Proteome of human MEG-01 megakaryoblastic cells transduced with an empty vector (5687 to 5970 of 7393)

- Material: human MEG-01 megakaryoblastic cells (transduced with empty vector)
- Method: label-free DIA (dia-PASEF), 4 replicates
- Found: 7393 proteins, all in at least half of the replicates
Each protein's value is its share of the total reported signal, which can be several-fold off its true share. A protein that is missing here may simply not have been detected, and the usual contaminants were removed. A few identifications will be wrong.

Serine/threonine-protein kinase TAO1 (TAOK1) [Q7L7X3]: 11 ppm; Sharpin (SHARPIN) [Q9H0F6]: 11 ppm; Lysine-specific histone demethylase 2 (KDM1B) [Q8NB78]: 11 ppm; Thiamine-triphosphatase (THTPA) [Q9BU02]: 11 ppm; Transmembrane protein 120A (TMEM120A) [Q9BXJ8]: 11 ppm; Dedicator of cytokinesis protein 5 (DOCK5) [Q9H7D0]: 11 ppm; Uveal autoantigen with coiled-coil domains and ankyrin repeats (UACA) [Q9BZF9]: 11 ppm; ETS domain-containing transcription factor ERF (ERF) [P50548]: 11 ppm; High affinity nerve growth factor receptor (NTRK1) [P04629]: 11 ppm; Plakophilin-2 (PKP2) [Q99959]: 11 ppm; Kinesin light chain 2 (KLC2) [Q9H0B6]: 11 ppm; NHS-like protein 3 (NHSL3) [Q9P206]: 11 ppm; Disintegrin and metalloproteinase domain-containing protein 9 (ADAM9) [Q13443]: 11 ppm; TNF receptor-associated factor 6 (TRAF6) [Q9Y4K3]: 11 ppm; DDB1- and CUL4-associated factor 6 (DCAF6) [Q58WW2]: 11 ppm; Uncharacterized protein NKAPD1 (NKAPD1) [Q6ZUT1]: 11 ppm; Kinesin-like protein KIF3A (KIF3A) [Q9Y496]: 11 ppm; Centromere protein F (CENPF) [P49454]: 11 ppm; Sorting nexin-11 (SNX11) [Q9Y5W9]: 11 ppm; S-adenosyl-L-methionine-dependent tRNA 4-demethylwyosine synthase TYW1 (TYW1) [Q9NV66]: 11 ppm; Ubiquitin carboxyl-terminal hydrolase 38 (USP38) [Q8NB14]: 11 ppm; Gamma-tubulin complex component 5 (TUBGCP5) [Q96RT8]: 11 ppm; Serine/threonine-protein kinase MRCK alpha (CDC42BPA) [Q5VT25]: 11 ppm; DENN domain-containing protein 1A (DENND1A) [Q8TEH3]: 11 ppm; Inositol hexakisphosphate and diphosphoinositol-pentakisphosphate kinase 1 (PPIP5K1) [Q6PFW1]: 11 ppm; Diacylglycerol kinase epsilon (DGKE) [P52429]: 11 ppm; TRPM8 channel-associated factor 1 (TCAF1) [Q9Y4C2]: 11 ppm; C-Jun-amino-terminal kinase-interacting protein 3 (MAPK8IP3) [Q9UPT6]: 11 ppm; Radical S-adenosyl methionine domain-containing protein 1, mitochondrial (RSAD1) [Q9HA92]: 11 ppm.
EF-hand calcium-binding domain-containing protein 4B (CRACR2A) [Q9BSW2]: 11 ppm; Lysine-specific demethylase 5A (KDM5A) [P29375]: 11 ppm; Zinc finger protein 672 (ZNF672) [Q499Z4]: 11 ppm; E3 ubiquitin ligase RNF121 (RNF121) [Q9H920]: 11 ppm; Ectopic P granules protein 5 homolog (EPG5) [Q9HCE0]: 11 ppm; Glutathione S-transferase C-terminal domain-containing protein (GSTCD) [Q8NEC7]: 11 ppm; Beta-1,3-N-acetylglucosaminyltransferase manic fringe (MFNG) [O00587]: 11 ppm; Pleckstrin homology domain-containing family M member 2 (PLEKHM2) [Q8IWE5]: 11 ppm; Transmembrane protein 256 (TMEM256) [Q8N2U0]: 11 ppm; F-box-like/WD repeat-containing protein TBL1X (TBL1X) [O60907]: 11 ppm; Protein mono-ADP-ribosyltransferase PARP9 (PARP9) [Q8IXQ6]: 11 ppm; Queuosine 5'-phosphate N-glycosylase/hydrolase (QNG1) [Q5T6V5]: 11 ppm; Cdc42 effector protein 4 (CDC42EP4) [Q9H3Q1]: 11 ppm; Tax1-binding protein 1 (TAX1BP1) [Q86VP1]: 11 ppm; N-acetyltransferase ESCO2 (ESCO2) [Q56NI9]: 11 ppm; Calcium/calmodulin-dependent protein kinase kinase 2 (CAMKK2) [Q96RR4]: 11 ppm; Aryl hydrocarbon receptor (AHR) [P35869]: 11 ppm; Protein CLN8 (CLN8) [Q9UBY8]: 11 ppm; DNA-(apurinic or apyrimidinic site) endonuclease 2 (APEX2) [Q9UBZ4]: 11 ppm; Coiled-coil domain-containing protein 85C (CCDC85C) [A6NKD9]: 11 ppm; Carnitine O-acetyltransferase (CRAT) [P43155]: 11 ppm; AMMECR1-like protein (AMMECR1L) [Q6DCA0]: 11 ppm; Protein S100-A13 (S100A13) [Q99584]: 11 ppm; Tetraspanin-14 (TSPAN14) [Q8NG11]: 11 ppm; MAP7 domain-containing protein 2 (MAP7D2) [Q96T17]: 11 ppm; 1-phosphatidylinositol 4,5-bisphosphate phosphodiesterase gamma-2 (PLCG2) [P16885]: 11 ppm; Transcription factor 4 (TCF4) [P15884]: 11 ppm; Centrosomal protein of 192 kDa (CEP192) [Q8TEP8]: 11 ppm; Serine/threonine-protein kinase tousled-like 2 (TLK2) [Q86UE8]: 11 ppm.
Dol-P-Glc:Glc(2)Man(9)GlcNAc(2)-PP-Dol alpha-1,2-glucosyltransferase (ALG10/ALG10B) [Q5BKT4]: 11 ppm; Uncharacterized protein FLJ45252 (Q6ZSR9): 11 ppm; Elongator complex protein 6 (ELP6) [Q0PNE2]: 11 ppm; Transmembrane protein 106A (TMEM106A) [Q96A25]: 11 ppm; Disks large homolog 1 (DLG1) [Q12959]: 11 ppm; Protein O-linked-mannose beta-1,4-N-acetylglucosaminyltransferase 2 (POMGNT2) [Q8NAT1]: 11 ppm; Histone-lysine N-methyltransferase SETDB1 (SETDB1) [Q15047]: 11 ppm; Splicing regulator ARVCF (ARVCF) [O00192]: 11 ppm; Centrosomal protein of 97 kDa (CEP97) [Q8IW35]: 11 ppm; Kelch domain-containing protein 3 (KLHDC3) [Q9BQ90]: 11 ppm; Proteasome maturation protein (POMP) [Q9Y244]: 11 ppm; Zinc finger protein 800 (ZNF800) [Q2TB10]: 11 ppm; AT-rich interactive domain-containing protein 3A (ARID3A) [Q99856]: 11 ppm; E3 ubiquitin-protein ligase UBR3 (UBR3) [Q6ZT12]: 11 ppm; Zinc finger protein with KRAB and SCAN domains 8 (ZKSCAN8) [Q15776]: 11 ppm; Interleukin-1 receptor-associated kinase 3 (IRAK3) [Q9Y616]: 11 ppm; Mediator of RNA polymerase II transcription subunit 13 (MED13) [Q9UHV7]: 11 ppm; ADP-ribosylation factor GTPase-activating protein 3 (ARFGAP3) [Q9NP61]: 11 ppm; Glycerol-3-phosphate acyltransferase 3 (GPAT3) [Q53EU6]: 11 ppm; Ubinuclein-1 (UBN1) [Q9NPG3]: 11 ppm; F-box only protein 9 (FBXO9) [Q9UK97]: 11 ppm; Guanylate-binding protein 2 (GBP2) [P32456]: 11 ppm; TRAF2 and NCK-interacting protein kinase (TNIK) [Q9UKE5]: 11 ppm; Glucose-fructose oxidoreductase domain-containing protein 1 (GFOD1) [Q9NXC2]: 11 ppm; Protein Aster-A (GRAMD1A) [Q96CP6]: 11 ppm; Alpha-mannosidase 2x (MAN2A2) [P49641]: 11 ppm; B-cell CLL/lymphoma 7 protein family member B (BCL7B) [Q9BQE9]: 11 ppm; tRNA N(3)-cytidine methyltransferase METTL8, mitochondrial (METTL8) [Q9H825]: 11 ppm; Transmembrane protein 163 (TMEM163) [Q8TC26]: 11 ppm.
N-acetylgalactosamine-6-sulfatase (GALNS) [P34059]: 11 ppm; ELMO domain-containing protein 2 (ELMOD2) [Q8IZ81]: 11 ppm; Shootin-1 (SHTN1) [A0MZ66]: 11 ppm; FMR1-interacting protein NUFIP1 (NUFIP1) [Q9UHK0]: 11 ppm; Epimerase family protein SDR39U1 (SDR39U1) [Q9NRG7]: 11 ppm; Chondroitin sulfate glucuronyltransferase (CHPF2) [Q9P2E5]: 11 ppm; Ubiquitin carboxyl-terminal hydrolase BAP1 (BAP1) [Q92560]: 11 ppm; Hemogen (HEMGN) [Q9BXL5]: 11 ppm; Neuronal calcium sensor 1 (NCS1) [P62166]: 11 ppm; Misshapen-like kinase 1 (MINK1) [Q8N4C8]: 11 ppm; Upstream stimulatory factor 1 (USF1) [P22415]: 11 ppm; Tight junction protein 2 (TJP2) [Q9UDY2]: 11 ppm; A-kinase anchor protein 10, mitochondrial (AKAP10) [O43572]: 11 ppm; Signal-induced proliferation-associated protein 1 (SIPA1) [Q96FS4]: 11 ppm; Actin-binding protein WASF1 (WASF1) [Q92558]: 11 ppm; Limb region 1 protein homolog (LMBR1) [Q8WVP7]: 11 ppm; Proteasome subunit beta type-9 (PSMB9) [P28065]: 11 ppm; WD repeat-containing protein 76 (WDR76) [Q9H967]: 11 ppm; RAB6A-GEF complex partner protein 2 (RGP1) [Q92546]: 11 ppm; S-phase kinase-associated protein 2 (SKP2) [Q13309]: 11 ppm; tRNA wybutosine-synthesizing protein 5 (TYW5) [A2RUC4]: 11 ppm; Zinc finger MYM-type protein 3 (ZMYM3) [Q14202]: 11 ppm; Kinesin-like protein KIF18A (KIF18A) [Q8NI77]: 11 ppm; Mediator of RNA polymerase II transcription subunit 13-like (MED13L) [Q71F56]: 11 ppm; NEDD4-binding protein 1 (N4BP1) [O75113]: 11 ppm; Exocyst complex component 6B (EXOC6B) [Q9Y2D4]: 11 ppm; Histone acetyltransferase KAT8 (KAT8) [Q9H7Z6]: 11 ppm; Glucose-fructose oxidoreductase domain-containing protein 2 (GFOD2) [Q3B7J2]: 11 ppm; Cell cycle checkpoint protein RAD17 (RAD17) [O75943]: 11 ppm.
Fibrosin-1-like protein (FBRSL1) [Q9HCM7]: 11 ppm; Inositol polyphosphate 4-phosphatase type II (INPP4B) [O15327]: 11 ppm; F-box DNA helicase 1 (FBH1) [Q8NFZ0]: 11 ppm; Serine/threonine-protein kinase D3 (PRKD3) [O94806]: 11 ppm; PX domain-containing protein kinase-like protein (PXK) [Q7Z7A4]: 11 ppm; Asparagine synthetase domain-containing protein 1 (ASNSD1) [Q9NWL6]: 11 ppm; Nucleolar protein 4-like (NOL4L) [Q96MY1]: 11 ppm; Cordon-bleu protein-like 1 (COBLL1) [Q53SF7]: 11 ppm; Serine/threonine-protein kinase TAO2 (TAOK2) [Q9UL54]: 11 ppm; Receptor expression-enhancing protein 4 (REEP4) [Q9H6H4]: 11 ppm; Kelch-like protein 6 (KLHL6) [Q8WZ60]: 11 ppm; Zinc finger protein 92 homolog (ZFP92) [A6NM28]: 11 ppm; TBC1 domain family member 2A (TBC1D2) [Q9BYX2]: 11 ppm; Protein Mis18-alpha (MIS18A) [Q9NYP9]: 11 ppm; Zinc finger protein 813 (ZNF813/ZNF761) [Q6ZN06]: 10 ppm; Retinitis pigmentosa 9 protein (RP9) [Q8TA86]: 10 ppm; ATPase family AAA domain-containing protein 5 (ATAD5) [Q96QE3]: 10 ppm; SUMO-interacting motif-containing protein 1 (SIMC1) [Q8NDZ2]: 10 ppm; Interferon gamma receptor 1 (IFNGR1) [P15260]: 10 ppm; NADP-dependent malic enzyme, mitochondrial (ME3) [Q16798]: 10 ppm; WD repeat-containing protein 7 (WDR7) [Q9Y4E6]: 10 ppm; Fermitin family homolog 1 (FERMT1) [Q9BQL6]: 10 ppm; Monocarboxylate transporter 10 (SLC16A10) [Q8TF71]: 10 ppm; Aldo-keto reductase family 1 member C2 (AKR1C2) [P52895]: 10 ppm; Tuberin (TSC2) [P49815]: 10 ppm; Alpha-N-acetylglucosaminidase (NAGLU) [P54802]: 10 ppm; Palmitoyltransferase ZDHHC3 (ZDHHC3) [Q9NYG2]: 10 ppm; Mitofusin-1 (MFN1) [Q8IWA4]: 10 ppm; Kelch-like protein 11 (KLHL11) [Q9NVR0]: 10 ppm.
MICOS complex subunit MIC25 (CHCHD6) [Q9BRQ6]: 10 ppm; N-chimaerin (CHN1) [P15882]: 10 ppm; Mediator of RNA polymerase II transcription subunit 11 (MED11) [Q9P086]: 10 ppm; tRNA N(3)-cytidine methyltransferase METTL2B (METTL2B/METTL2A) [Q6P1Q9]: 10 ppm; Sphingosine kinase 2 (SPHK2) [Q9NRA0]: 10 ppm; TRAF family member-associated NF-kappa-B activator (TANK) [Q92844]: 10 ppm; Mediator of RNA polymerase II transcription subunit 9 (MED9) [Q9NWA0]: 10 ppm; DENN domain-containing protein 10 (DENND10) [Q8TCE6]: 10 ppm; Sorting nexin-8 (SNX8) [Q9Y5X2]: 10 ppm; Capping protein-inhibiting regulator of actin dynamics (CRACD) [Q6ZU35]: 10 ppm; BLOC-2 complex member HPS6 (HPS6) [Q86YV9]: 10 ppm; Tetratricopeptide repeat protein 21B (TTC21B) [Q7Z4L5]: 10 ppm; Oxidoreductase NAD-binding domain-containing protein 1 (OXNAD1) [Q96HP4]: 10 ppm; CCR4-NOT transcription complex subunit 4 (CNOT4) [O95628]: 10 ppm; Sideroflexin-2 (SFXN2) [Q96NB2]: 10 ppm; Armadillo-like helical domain-containing protein 3 (ARMH3) [Q5T2E6]: 10 ppm; Probable ATP-dependent RNA helicase DHX34 (DHX34) [Q14147]: 10 ppm; Zinc finger protein OZF (ZNF146) [Q15072]: 10 ppm; Distal membrane-arm assembly complex protein 2 (DMAC2) [Q9NW81]: 10 ppm; Endoplasmic reticulum-Golgi intermediate compartment protein 2 (ERGIC2) [Q96RQ1]: 10 ppm; FLYWCH family member 2 (FLYWCH2) [Q96CP2]: 10 ppm; Ganglioside-induced differentiation-associated protein 1 (GDAP1) [Q8TB36]: 10 ppm; Protein lin-37 homolog (LIN37) [Q96GY3]: 10 ppm; Zinc finger protein ZFPM1 (ZFPM1) [Q8IX07]: 10 ppm; Mitotic checkpoint serine/threonine-protein kinase BUB1 (BUB1) [O43683]: 10 ppm; Claudin domain-containing protein 1 (CLDND1) [Q9NY35]: 10 ppm; Probable fibrosin-1 (FBRS) [Q9HAH7]: 10 ppm; Regulator of G-protein signaling 14 (RGS14) [O43566]: 10 ppm; Cysteine and histidine-rich protein 1 (CYHR1) [Q6ZMK1]: 10 ppm.
Copine-2 (CPNE2) [Q96FN4]: 10 ppm; Protein FRA10AC1 (FRA10AC1) [Q70Z53]: 10 ppm; E3 ubiquitin-protein ligase DTX3L (DTX3L) [Q8TDB6]: 10 ppm; MAP7 domain-containing protein 3 (MAP7D3) [Q8IWC1]: 10 ppm; Rieske domain-containing protein (RFESD) [Q8TAC1]: 10 ppm; Tubulin epsilon chain (TUBE1) [Q9UJT0]: 10 ppm; Afadin- and alpha-actinin-binding protein (SSX2IP) [Q9Y2D8]: 10 ppm; Zinc finger FYVE domain-containing protein 1 (ZFYVE1) [Q9HBF4]: 10 ppm; NLR family member X1 (NLRX1) [Q86UT6]: 10 ppm; Phospholipase DDHD1 (DDHD1) [Q8NEL9]: 10 ppm; SPRY domain-containing protein 3 (SPRYD3) [Q8NCJ5]: 10 ppm; Trafficking protein particle complex subunit 10 (TRAPPC10) [P48553]: 10 ppm; Glucocorticoid modulatory element-binding protein 1 (GMEB1) [Q9Y692]: 10 ppm; Guanylate-binding protein 5 (GBP5) [Q96PP8]: 10 ppm; B-cell receptor-associated protein 29 (BCAP29) [Q9UHQ4]: 10 ppm; DDB1- and CUL4-associated factor 15 (DCAF15) [Q66K64]: 10 ppm; UPF0669 protein C6orf120 (C6orf120) [Q7Z4R8]: 10 ppm; Protein phosphatase 1 regulatory subunit 21 (PPP1R21) [Q6ZMI0]: 10 ppm; Ectoderm-neural cortex protein 1 (ENC1) [O14682]: 10 ppm; Pre-mRNA-splicing factor CWC25 homolog (CWC25) [Q9NXE8]: 10 ppm; Terminal uridylyltransferase 4 (TUT4) [Q5TAX3]: 10 ppm; Ras-related protein Rab-22A (RAB22A) [Q9UL26]: 10 ppm; Membrane-associated tyrosine- and threonine-specific cdc2-inhibitory kinase (PKMYT1) [Q99640]: 10 ppm; Iron-sulfur cluster transfer protein NUBPL (NUBPL) [Q8TB37]: 10 ppm; KxDL motif-containing protein 1 (KXD1) [Q9BQD3]: 10 ppm; Puratrophin-1 (PLEKHG4) [Q58EX7]: 10 ppm; Ligand-dependent nuclear receptor-interacting factor 1 (LRIF1) [Q5T3J3]: 10 ppm; Proline and serine-rich protein 1 (PROSER1) [Q86XN7]: 10 ppm; Polyphosphoinositide phosphatase (FIG4) [Q92562]: 10 ppm.
Store-operated calcium entry-associated regulatory factor (SARAF) [Q96BY9]: 10 ppm; Bromodomain and WD repeat-containing protein 3 (BRWD3/PHIP) [Q6RI45]: 10 ppm; Mediator of RNA polymerase II transcription subunit 31 (MED31) [Q9Y3C7]: 10 ppm; CDK5 regulatory subunit-associated protein 2 (CDK5RAP2) [Q96SN8]: 10 ppm; 8-oxo-dGDP phosphatase NUDT18 (NUDT18) [Q6ZVK8]: 10 ppm; Ubiquitin-like protein ATG12 (ATG12) [O94817]: 10 ppm; Casein kinase I isoform epsilon (CSNK1E) [P49674]: 10 ppm; Fatty acyl-CoA reductase 2 (FAR2) [Q96K12]: 10 ppm; Peroxisomal ATPase PEX1 (PEX1) [O43933]: 10 ppm; Protein Jumonji (JARID2) [Q92833]: 10 ppm; Vacuolar fusion protein MON1 homolog A (MON1A) [Q86VX9]: 10 ppm; Plasma membrane calcium-transporting ATPase 1 (ATP2B1) [P20020]: 10 ppm; Protein ecdysoneless homolog (ECD) [O95905]: 10 ppm; Isoamyl acetate-hydrolyzing esterase 1 homolog (IAH1) [Q2TAA2]: 10 ppm; Mitogen-activated protein kinase kinase kinase 11 (MAP3K11) [Q16584]: 10 ppm; DNA repair protein XRCC3 (XRCC3) [O43542]: 10 ppm; Guanine nucleotide exchange protein SMCR8 (SMCR8) [Q8TEV9]: 9.9 ppm; Leucine-rich repeat-containing protein 42 (LRRC42) [Q9Y546]: 9.9 ppm; Trans-Golgi network integral membrane protein 2 (TGOLN2) [O43493]: 9.9 ppm; Low density lipoprotein receptor adapter protein 1 (LDLRAP1) [Q5SW96]: 9.9 ppm; tRNA selenocysteine 1-associated protein 1 (TRNAU1AP) [Q9NX07]: 9.9 ppm; Apoptosis regulator Bcl-2 (BCL2) [P10415]: 9.9 ppm; G1/S-specific cyclin-D3 (CCND3) [P30281]: 9.9 ppm; Histone-lysine N-methyltransferase SETD2 (SETD2) [Q9BYW2]: 9.9 ppm; SLAIN motif-containing protein 1 (SLAIN1) [Q8ND83]: 9.9 ppm; Kinesin-like protein KIF21A (KIF21A) [Q7Z4S6]: 9.9 ppm; Ankyrin repeat domain-containing protein 49 (ANKRD49) [Q8WVL7]: 9.9 ppm; Eukaryotic translation initiation factor 4E transporter (EIF4ENIF1) [Q9NRA8]: 9.9 ppm; Mismatch repair endonuclease PMS2 (PMS2) [P54278]: 9.9 ppm.
Activity-dependent neuroprotector homeobox protein 2 (ADNP2) [Q6IQ32]: 9.9 ppm; CAP-Gly domain-containing linker protein 1 (CLIP1) [P30622]: 9.9 ppm; AN1-type zinc finger protein 6 (ZFAND6) [Q6FIF0]: 9.9 ppm; Atrophin-1 (ATN1) [P54259]: 9.9 ppm; Ribosome quality control complex subunit TCF25 (TCF25) [Q9BQ70]: 9.9 ppm; Serine/threonine-protein kinase 38-like (STK38L) [Q9Y2H1]: 9.8 ppm; Kinesin-like protein KIF20B (KIF20B) [Q96Q89]: 9.8 ppm; 5-aminolevulinate synthase, non-specific, mitochondrial (ALAS1) [P13196]: 9.8 ppm; KAT8 regulatory NSL complex subunit 3 (KANSL3) [Q9P2N6]: 9.8 ppm; Lysine-specific demethylase 3A (KDM3A) [Q9Y4C1]: 9.8 ppm; Mechanosensitive cation channel TMEM63B (TMEM63B) [Q5T3F8]: 9.8 ppm; Ultra-long-chain fatty acid omega-hydroxylase (CYP4F22) [Q6NT55]: 9.8 ppm; Rho-related GTP-binding protein RhoF (RHOF) [Q9HBH0]: 9.8 ppm; Ankyrin repeat domain-containing protein 10 (ANKRD10) [Q9NXR5]: 9.8 ppm; IgG receptor FcRn large subunit p51 (FCGRT) [P55899]: 9.7 ppm; Serine/threonine-protein kinase VRK2 (VRK2) [Q86Y07]: 9.7 ppm; Ran guanine nucleotide release factor (RANGRF) [Q9HD47]: 9.7 ppm; F-box only protein 28 (FBXO28) [Q9NVF7]: 9.7 ppm; Vitamin K-dependent protein S (PROS1) [P07225]: 9.7 ppm; Helicase ARIP4 (RAD54L2) [Q9Y4B4]: 9.7 ppm; Rho GTPase-activating protein 10 (ARHGAP10) [A1A4S6]: 9.7 ppm; Pseudouridylate synthase RPUSD4, mitochondrial (RPUSD4) [Q96CM3]: 9.7 ppm; Mannosyl-oligosaccharide 1,2-alpha-mannosidase IB (MAN1A2) [O60476]: 9.7 ppm; Winged helix repair factor 1 (WHR1) [P49842]: 9.7 ppm; Transcriptional adapter 2-beta (TADA2B) [Q86TJ2]: 9.7 ppm; F-box only protein 42 (FBXO42) [Q6P3S6]: 9.7 ppm; Sorting nexin-18 (SNX18) [Q96RF0]: 9.7 ppm; Rho GTPase-activating protein 19 (ARHGAP19) [Q14CB8]: 9.7 ppm; Protein SERAC1 (SERAC1) [Q96JX3]: 9.7 ppm.
Glucoside xylosyltransferase 1 (GXYLT1) [Q4G148]: 9.7 ppm; Methionine-R-sulfoxide reductase B2, mitochondrial (MSRB2) [Q9Y3D2]: 9.7 ppm; Protein Hook homolog 2 (HOOK2) [Q96ED9]: 9.7 ppm; Cell cycle checkpoint protein RAD1 (RAD1) [O60671]: 9.7 ppm; Nesprin-3 (SYNE3) [Q6ZMZ3]: 9.7 ppm; Rotatin (RTTN) [Q86VV8]: 9.7 ppm; PHD finger protein 21A (PHF21A) [Q96BD5]: 9.7 ppm; TBC1 domain family member 7 (TBC1D7) [Q9P0N9]: 9.7 ppm; Peroxisomal membrane protein 4 (PXMP4) [Q9Y6I8]: 9.7 ppm; Polyamine-transporting ATPase 13A3 (ATP13A3) [Q9H7F0]: 9.7 ppm; Nuclear prelamin A recognition factor (NARF) [Q9UHQ1]: 9.7 ppm; Ankyrin repeat domain-containing protein 16 (ANKRD16) [Q6P6B7]: 9.7 ppm; Protein phosphatase 1H (PPM1H) [Q9ULR3]: 9.6 ppm; Protein AF-10 (MLLT10) [P55197]: 9.6 ppm; Probable inactive tRNA-specific adenosine deaminase-like protein 3 (ADAT3) [Q96EY9]: 9.6 ppm; Alpha/beta hydrolase domain-containing protein 17B (ABHD17B) [Q5VST6]: 9.6 ppm; Protein POF1B (POF1B) [Q8WVV4]: 9.6 ppm; Sodium channel and clathrin linker 1 (SCLT1) [Q96NL6]: 9.6 ppm; Very-long-chain (3R)-3-hydroxyacyl-CoA dehydratase 4 (HACD4) [Q5VWC8]: 9.6 ppm; Sorting nexin-16 (SNX16) [P57768]: 9.6 ppm; Mast/stem cell growth factor receptor Kit (KIT) [P10721]: 9.6 ppm; EEF1A lysine methyltransferase 2 (EEF1AKMT2) [Q5JPI9]: 9.6 ppm; Phospholipid-transporting ATPase ABCA3 (ABCA3) [Q99758]: 9.6 ppm.